## Mus musculus Capping protein inhibiting regulator of actin like (Cracdl)

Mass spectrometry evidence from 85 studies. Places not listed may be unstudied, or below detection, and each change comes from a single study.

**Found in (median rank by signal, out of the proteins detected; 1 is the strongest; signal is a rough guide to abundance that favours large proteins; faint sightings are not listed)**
• dentate gyrus	#340 of 4700 (1 study)
• cerebral cortex	#380 of 5600 (6 studies, 190 to 4200)
• hippocampus	#810 of 4700 (18 studies, middle half 280 to 1000)
• prefrontal cortex	#1000 of 6200 (3 studies, 180 to 1200)
• brain	#1000 of 5800 (23 studies, middle half 630 to 1700)
• cortical neurons	#1100 of 6000 (3 studies, 1100 to 1200)
• cultured hippocampal neurons	#1000 of 4400 (1 study)
• cardiomyocytes	#1200 of 5500 (1 study)
• medial prefrontal cortex	#1000 of 2400 (1 study)
• cortex	#1500 of 4200 (3 studies, 900 to 1700)
• forebrain	#980 of 1800 (1 study)
• hippocampal neurons	#2100 of 8000 (1 study)
• skeletal muscle	#1900 of 5600 (2 studies, 1100 to 2600)
• pancreatic epithelial cells	#1900 of 5400 (1 study)
• primary neurons	#2600 of 9200 (1 study)
• gonadal white adipocytes	#2500 of 7600 (1 study)
• olfactory bulb	#1900 of 3600 (3 studies, 1600 to 4100)
• hypothalamus	#2700 of 6600 (2 studies, 2200 to 3200)
• small intestine	#2600 of 5200 (1 study)
• lung	#3300 of 7900 (5 studies, 2800 to 4200)
• IMG microglial cells	#3400 of 8100 (1 study)
• circle of Willis	#2500 of 4000 (1 study)
• large intestine	#3400 of 7300 (1 study)
• intestine	#3600 of 7800 (2 studies, 3200 to 4000)
• kidney	#3600 of 7400 (4 studies, 2600 to 5600)
• distal colon	#3300 of 6000 (1 study)
• ileum	#3400 of 6100 (1 study)
• intestinal epithelial cells	#3700 of 7300 (1 study)
• CD8+ T cells	#3900 of 7900 (1 study)
• stomach	#4000 of 7700 (3 studies, 2800 to 4200)
• kidney glomerulus	#4400 of 8800 (1 study)
• spleen	#4100 of 7400 (2 studies, 3800 to 4300)
• fibroblasts	#4500 of 7900 (1 study)

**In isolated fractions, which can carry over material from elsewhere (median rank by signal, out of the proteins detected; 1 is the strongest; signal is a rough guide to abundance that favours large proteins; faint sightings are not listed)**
• striatum, synaptosomes	#75 of 7800 (1 study)
• cerebral cortex, synaptoneurosomes	#270 of 8600 (1 study)
• brain, synaptoneurosomes	#560 of 4300 (1 study)
• hippocampus, synaptosomes	#790 of 3100 (1 study)
• gonadal white adipocytes, culture medium	#1800 of 6900 (1 study)

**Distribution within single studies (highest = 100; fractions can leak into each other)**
• hippocampus 100, cerebral cortex 45, cerebellum 9
• brain 100, liver 27, kidney 24
• brain 100, kidney 48, small intestine 31, large intestine 23, down to lung 12

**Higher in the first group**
• LPS and IL-4 (24 h) vs naive, in CD19+ B cells sorted from lymph nodes of adult C57BL/6 mice: 2-fold (n=3)
• anti-CD40 (40 h) vs naive, in B cells purified from lymph nodes of adult C57BL/6 mice: 9.2-fold (n=3)
• anti-IgM (40 h) vs naive, in B cells purified from lymph nodes of adult C57BL/6 mice: 2.5-fold (n=3)
• anti-IgM + anti-CD40 + IL-4 (40 h) vs naive, in B cells purified from lymph nodes of adult C57BL/6 mice: 1.6-fold (n=3)
• 4 weeks vs 1 week of age, in brain of C57BL/6J mice: 2.4-fold (n=9)
• CYLD-deficient vs wild-type, day 3 of reprogramming, in mouse embryonic fibroblasts and early iPSC colonies during reprogramming with Yamanaka factors: 1.8-fold (n=3)

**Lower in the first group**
• day 3 vs day 0 of reprogramming, wild-type, in mouse embryonic fibroblasts and early iPSC colonies during reprogramming with Yamanaka factors: 2.1-fold (n=3)
• 4 weeks vs 1 week of age, in kidney of C57BL/6J mice: 2.6-fold (n=10)
• old (24 months) vs young (3 months), in whole lung of C57BL/6 mice: quantified only in young (n=4)
• IL-4 vs untreated, in cultured primary mouse mast cells: quantified only in untreated (n=4)
• IgE and IL-4 vs untreated, in cultured primary mouse mast cells: quantified only in untreated (n=4)

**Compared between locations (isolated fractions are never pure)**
• cerebellum vs frontal cortex, in Mus musculus: 3.8-fold lower (n=8)
• hippocampus vs cerebral cortex, in Mus musculus: 1.8-fold higher (n=16)
• kidney vs brain, in Mus musculus: 4.2-fold lower (n=2)
• liver vs brain, in Mus musculus: 3.8-fold lower (n=2)

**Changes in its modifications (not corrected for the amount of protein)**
• S1125 phosphorylation (E9Q3M9): high KCl (56 mM, 5 min) vs low KCl (5.6 mM, 5 min), in cultured hippocampal neurons from mouse embryos (DIV21): 1.4-fold lower (n=4)
• S113 phosphorylation (E9Q3M9): P301S (PS19) tauopathy model vs wild type, in brain (anterior left hemisphere) of mice: 2.7-fold higher (n=4)
• S113 phosphorylation (E9Q3M9): 450 mOsm/l medium vs 350 mOsm/l control, both at 37 °C, in quiescent primary lung fibroblasts from mice, grown to confluence in culture: 1.3-fold higher (n=2)
• S113 phosphorylation (E9Q3M9): 32 °C vs 37 °C, both in 350 mOsm/l medium, in quiescent primary lung fibroblasts from mice, grown to confluence in culture: 1.7-fold higher (n=2)
• S185 phosphorylation (E9Q3M9): high KCl (56 mM, 5 min) vs low KCl (5.6 mM, 5 min), in cultured hippocampal neurons from mouse embryos (DIV21): 1.6-fold lower (n=4)
• S305 phosphorylation (E9Q3M9): high KCl (56 mM, 5 min) vs low KCl (5.6 mM, 5 min), in cultured hippocampal neurons from mouse embryos (DIV21): 1.6-fold lower (n=4)
• S465 phosphorylation (E9Q3M9): pilocarpine-induced status epilepticus vs mock treatment, both 4 h after, diazepam given to both, in hippocampus of adult male C57BL/6N mice: 1.4-fold lower (n=4)
• S47 phosphorylation (E9Q3M9): high KCl (56 mM, 5 min) vs low KCl (5.6 mM, 5 min), in cultured hippocampal neurons from mouse embryos (DIV21): 1.8-fold lower (n=4)
• S612 phosphorylation (E9Q3M9): low dose SKF vs vehicle, in striatum of mice: 10-fold lower (n=4)
• S712 phosphorylation (E9Q3M9): pilocarpine-induced status epilepticus vs mock treatment, both 4 h after, diazepam given to both, in hippocampus of adult male C57BL/6N mice: 1.6-fold lower (n=4)
• S730 phosphorylation (E9Q3M9): pilocarpine-induced status epilepticus vs mock treatment, both 4 h after, diazepam given to both, in hippocampus of adult male C57BL/6N mice: 2-fold lower (n=4)
• S730 phosphorylation (E9Q3M9): pilocarpine-induced status epilepticus vs mock treatment, both 24 h after, diazepam given to both, in hippocampus of adult male C57BL/6N mice: 1.4-fold lower (n=4)
• S75 phosphorylation (E9Q3M9): P301S (PS19) tauopathy model vs wild type, in brain (anterior left hemisphere) of mice: 1.9-fold higher (n=4)
• S92 phosphorylation (E9Q3M9): P301S (PS19) tauopathy model vs wild type, in brain (anterior left hemisphere) of mice: 1.8-fold higher (n=4)
• S961 phosphorylation (E9Q3M9): pilocarpine-induced status epilepticus vs mock treatment, both 4 h after, diazepam given to both, in hippocampus of adult male C57BL/6N mice: 1.4-fold lower (n=4)